== Arabidopsis thaliana At3g18390 – embryo defective 1865 ==

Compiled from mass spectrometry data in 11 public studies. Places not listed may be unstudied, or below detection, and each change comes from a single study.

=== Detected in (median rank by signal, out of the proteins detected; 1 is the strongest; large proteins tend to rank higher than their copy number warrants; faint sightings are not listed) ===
* seedling | rank 2700 of 5200 (6 studies, 2100 to 3800)
* leaf | rank 2400 of 3700 (2 studies, 2100 to 2700)

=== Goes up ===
* seedlings of Arabidopsis thaliana Col-0; clpc1 mutant vs wild type: 18-fold (n=3)
* seedlings of Arabidopsis thaliana Col-0; gun1-101 clpc1 double mutant (20 days) vs wild type (11 days): 11-fold (n=3)

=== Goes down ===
* 15-day-old Arabidopsis thaliana Col-0 seedlings grown on MS agar with 1% sucrose; cycloheximide (24 h) vs no cycloheximide (24 h), wild type: 2.4-fold (n=5)
* Arabidopsis thaliana Col-0 plants; carbon starvation vs control with carbon: 4.7-fold (n=4)
* Arabidopsis thaliana Col-0 plants; nitrogen starvation vs control with nitrogen: 3-fold (n=4)
* Arabidopsis thaliana plants; carbon starvation vs control with carbon, in atg5 knockout: 17-fold (n=4)
* Arabidopsis thaliana plants; nitrogen starvation vs control with nitrogen, in atg5 knockout: 9.6-fold (n=4); this study has 4 more such comparisons

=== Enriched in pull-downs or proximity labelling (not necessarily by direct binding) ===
* click-enriched newly synthesized proteins from Arabidopsis thaliana seedlings; AHA-labelled click enrichment vs no-AHA control: quantified only in AHA unstressed (n=4)

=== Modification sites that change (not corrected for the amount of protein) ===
* S148 phosphorylation (AT3G18390): Arabidopsis thaliana suspension cell cultures; phosphate vs phosphate-starved: quantified only in starved (n=4)